## PI 36:4

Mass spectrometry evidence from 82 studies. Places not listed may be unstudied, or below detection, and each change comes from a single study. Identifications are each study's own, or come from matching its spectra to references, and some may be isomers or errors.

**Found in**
  blood plasma (Homo sapiens) | 10 studies
  liver (Mus musculus) | 8 studies
  brain (Mus musculus) | 4 studies
  blood serum (Mus musculus) | 4 studies
  head (Drosophila melanogaster) | 3 studies
  blood serum (Homo sapiens) | 3 studies
  kidney (Mus musculus) | 3 studies
  skeletal muscle (Mus musculus) | 3 studies
  blood plasma (Mus musculus) | 3 studies
  retina (Mus musculus) | 3 studies
  sciatic nerve (Mus musculus) | 3 studies
  cerebral cortex (Mus musculus) | 3 studies
  blood plasma (Rattus norvegicus) | 3 studies
  testis (Mus musculus) | 2 studies
  white adipose tissue (Mus musculus) | 2 studies
  heart (Mus musculus) | 2 studies
  eggs (Aedes albopictus) | 1 study
  bulb (Allium sativum) | 1 study
  leaf (Arabidopsis thaliana) | 1 study
  root (Arabidopsis thaliana) | 1 study
  duodenum (Canis lupus familiaris) | 1 study
  ileum (Canis lupus familiaris) | 1 study
  blood plasma (Canis lupus familiaris) | 1 study
  fruit (Fragaria x ananassa) | 1 study
  HEK293 cells (Homo sapiens) | 1 study
  MDA-MB-468 cells (Homo sapiens) | 1 study
  urine (Homo sapiens) | 1 study
  white adipose tissue (Homo sapiens) | 1 study
  Huh7 cells (Homo sapiens) | 1 study
  Huh-7 Lok cells (Homo sapiens) | 1 study
  subcutaneous adipose tissue (Homo sapiens) | 1 study
  GSC 8-11 cells (Homo sapiens) | 1 study
  pancreatic cyst fluid (Homo sapiens) | 1 study
  skeletal muscle (Homo sapiens) | 1 study
  muscle (Homo sapiens) | 1 study
  liver (Homo sapiens) | 1 study
  BT-549 cells (Homo sapiens) | 1 study
  cerebrospinal fluid (Homo sapiens) | 1 study
  prostate (Homo sapiens) | 1 study
  22Rv1 cells (Homo sapiens) | 1 study
  BE(1)N cells (Homo sapiens) | 1 study
  BE(2) cells (Homo sapiens) | 1 study
  CHLA-122 cells (Homo sapiens) | 1 study
  CHLA-136 cells (Homo sapiens) | 1 study
  CHLA-15 cells (Homo sapiens) | 1 study
  CHLA-20 cells (Homo sapiens) | 1 study
  COG-N-144 cells (Homo sapiens) | 1 study
  COG-N-145 cells (Homo sapiens) | 1 study
  hepatocytes (Homo sapiens) | 1 study
  umbilical cord blood plasma (Homo sapiens) | 1 study
  cord blood plasma (Homo sapiens) | 1 study
  brain organoids (Homo sapiens) | 1 study
  A549-ACE2 cells (Homo sapiens) | 1 study
  leaf (Lactuca sativa) | 1 study
  C2C12 cells (Mus musculus) | 1 study
  adrenal gland (Mus musculus) | 1 study
  brown adipose tissue (Mus musculus) | 1 study
  ear skin (Mus musculus) | 1 study
  eye (Mus musculus) | 1 study
  small intestine (Mus musculus) | 1 study
  dorsal root ganglion (Mus musculus) | 1 study
  epididymal adipose tissue (Mus musculus) | 1 study
  RAW264.7 cells (Mus musculus) | 1 study
  spleen (Mus musculus) | 1 study
  entorhinal cortex (Mus musculus) | 1 study
  primary visual cortex (Mus musculus) | 1 study
  cortical neurons (Mus musculus) | 1 study
  cerebellum (Mus musculus) | 1 study
  hippocampus (Mus musculus) | 1 study
  hypothalamus (Mus musculus) | 1 study
  medulla (Mus musculus) | 1 study
  midbrain (Mus musculus) | 1 study
  olfactory bulb (Mus musculus) | 1 study
  pons (Mus musculus) | 1 study
  thalamus (Mus musculus) | 1 study
  basal ganglia (Mus musculus) | 1 study
  CH12 cells (Mus musculus) | 1 study
  lung airways (Mus musculus) | 1 study
  spinal cord (Mus musculus) | 1 study
  Neuro2A cells (Mus musculus) | 1 study
  embryonic cerebral cortex (Mus musculus) | 1 study
  embryonic brain hemisphere (Mus musculus) | 1 study
  CD4+ T cells (Mus musculus) | 1 study
  leaf (Ocimum basilicum) | 1 study
  distal colon (Rattus norvegicus) | 1 study
  colon (Rattus norvegicus) | 1 study
  intestinal neoplasm (Rattus norvegicus) | 1 study
  fruit (Solanum lycopersicum) | 1 study
  cultured cells (Trypanosoma brucei brucei) | 1 study

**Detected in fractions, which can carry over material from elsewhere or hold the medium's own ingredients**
  corpus luteum, lipid droplets (Bos taurus) | 1 study
  RAW264.7 cells, dense microsomes (Mus musculus) | 1 study
  RAW264.7 cells, mitochondria (Mus musculus) | 1 study
  RAW264.7 cells, nucleus (Mus musculus) | 1 study
  RAW264.7 cells, plasma membrane (Mus musculus) | 1 study
  skeletal muscle, mitochondria (Mus musculus) | 1 study
  gastrocnemius muscle, mitochondria (Rattus norvegicus) | 1 study

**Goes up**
  dominant-negative Twinkle (K320E) vs Cre control [in vitro LPS-activated splenic B cells from mice]: 1.6-fold (n=7)
  pansteatitis vs healthy, in males [adipose tissue of wild-caught male Mozambique tilapia from Loskop Dam]: 2.7-fold (n=9)
  chronic unpredictable mild stress vs unstressed control, both given saline [plasma of adult male Sprague-Dawley rats]: 1.7-fold (n=8)
  enteral nutrition diet vs omnivore diet, day 5 [blood plasma of healthy adult volunteers]: 2.1-fold (n=9)
  isoproterenol-induced myocardial ischemia vs control [plasma of male Sprague-Dawley rats]: 1.5-fold (n=6)
  eleostearic acid (25 µM, 8 h) vs vehicle, both with non-targeting siRNA [human BT-549 breast cancer cells]: 4.2-fold (n=3)
  eleostearic acid (25 µM, 8 h) vs vehicle, both with ACSL1 siRNA [human BT-549 breast cancer cells]: 3.6-fold (n=3)
  intermittent fasting vs ad libitum feeding, in wild-type mice [liver of adult mice]: 1.8-fold (n=4)
  mdx/mTR vs wild type [tibialis anterior muscle of mice]: 2.4-fold (n=6)

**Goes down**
  diabetic (type 1 diabetes) vs non-diabetic [plasma of 36-week-old non-obese diabetic (NOD) mice]: 2.5-fold (n=30)
  db/db diabetic vs db/m control [blood plasma of mice]: 1.7-fold (n=5)
  prednisolone (3 days) vs before treatment [blood plasma of fasted adult Beagle dogs in the prednisolone study]: 2.3-fold (n=8)
  tetracosactide (25 weeks) vs before treatment [blood plasma of fasted adult Beagle dogs in the tetracosactide study]: 1.6-fold (n=6)
  4°C vs room temperature exposure for 6 h, fasted [plasma of adult male C57BL/6 mice fasted for 6 h]: 1.6-fold (n=20)
  E. lenta AB12n2 colonization vs germ-free [serum of gnotobiotic male C57BL/6J mice]: 1.9-fold (n=4)
  Sob-AM2 chow vs control chow in Cre-positive mice, 18 weeks after tamoxifen [serum of Plp1-iCKO-Myrf mice]: 1.8-fold (n=8)
  Th17 conditions vs no added cytokines, wild type [in vitro differentiated CD4+ T cells from wild-type C57BL/6 mice]: 1.6-fold (n=3)
  Fads2 knockout vs wild type [ear skin of 8-10 week old male C57BL/6J mice]: 2-fold (n=3)
  Fads2 knockout vs wild type [eye of 8-10 week old male C57BL/6J mice]: 2.7-fold (n=3)
  ginseng total secondary saponins (200 mg/kg, 4 weeks) vs untreated, in myocardial ischemia model [heart of male Sprague-Dawley rats]: 3.1-fold (n=6)
  high fat diet vs control diet, in CHCHD10 S55L heterozygous mice [heart of 75-day-old mice]: 2-fold (n=8)
  Fads2 knockout vs wild type [kidney of 8-10 week old male C57BL/6J mice]: 1.9-fold (n=3)
  Fads2 knockout vs wild type [liver of 8-10 week old male C57BL/6J mice]: 1.6-fold (n=3)
  Fads2 knockout vs wild type [small intestine of 8-10 week old male C57BL/6J mice]: 4.7-fold (n=3)